## Flrt1 (Leucine-rich repeat transmembrane protein FLRT1), Mus musculus

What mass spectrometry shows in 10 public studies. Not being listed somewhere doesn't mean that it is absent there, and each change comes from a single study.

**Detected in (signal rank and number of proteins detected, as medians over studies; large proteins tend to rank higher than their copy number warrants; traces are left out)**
cerebrospinal fluid; no. 1000 of 2100 (2 studies, 940 to 1100)
olfactory bulb; no. 1900 of 3600 (1 study)
cerebral cortex; no. 4200 of 7000 (1 study)
striatum; no. 5400 of 8800 (1 study)
brain; no. 5900 of 9700 (2 studies, 5400 to 6500)
liver; no. 6700 of 11000 (1 study)
kidney; no. 6900 of 11000 (1 study)

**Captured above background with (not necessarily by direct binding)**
streptavidin pull-downs of biotinylated proteins from cortex of adult mice with astrocyte-specific AAV expression | astrocyte TurboID pull-down vs tdTomato control pull-down, both PBS-injected | 3.3x (n=3)
streptavidin pull-downs of biotinylated proteins from cortex of adult mice with astrocyte-specific AAV expression | astrocyte TurboID pull-down vs tdTomato control pull-down, both LPS-injected | quantified only in TurboID LPS (n=3)
biotinylated proteins captured from hippocampal CA1 pyramidal neurons of mice | PSD95 intrabody-TurboID vs control TurboID, AppNL-G-F mice, 1 month | quantified only in APP 1m PSD95 (n=4)
biotinylated proteins captured from hippocampal CA1 pyramidal neurons of mice | PSD95 intrabody-TurboID vs control TurboID, wild-type mice, 6 months | 2.6x (n=4)
biotinylated proteins captured from hippocampal CA1 pyramidal neurons of mice | PSD95 intrabody-TurboID vs control TurboID, AppNL-G-F mice, 6 months | 2.5x (n=4)
biotinylated proteins captured from hippocampal CA1 of mice | PSD95-TurboID in stratum oriens vs control TurboID | 2.3x (n=4)
biotinylated proteins captured from hippocampal CA1 of mice | PSD95-TurboID in stratum radiatum vs control TurboID | 2.9x (n=4)
primary hippocampal neurons from wild-type neonatal mice cultured to DIV12, biotinylated by antibody-guided proximity labeling | anti-IgLON5 antibody-induced IgLON5 cluster proximity labeling vs control IgG labeling | quantified only in anti-IgLON5 (n=4)